Pseudomonas putida def1 Peptide deformylase 1

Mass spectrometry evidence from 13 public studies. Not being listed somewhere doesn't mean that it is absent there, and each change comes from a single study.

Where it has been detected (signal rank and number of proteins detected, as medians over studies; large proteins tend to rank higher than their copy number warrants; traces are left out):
- cultured cells; no. 800 of 2000 (13 studies, middle half 750 to 880)

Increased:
- Pseudomonas putida KT2440 CRISPRi strains engineered for isoprenol production; CRISPRi PP_0368+PP_0751+PP_4189 vs control strain: 1.6x (n=3)

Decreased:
- Pseudomonas putida KT2440 cells; 50 uM PQQ vs DMSO, start-phase culture: 1.7x (n=4)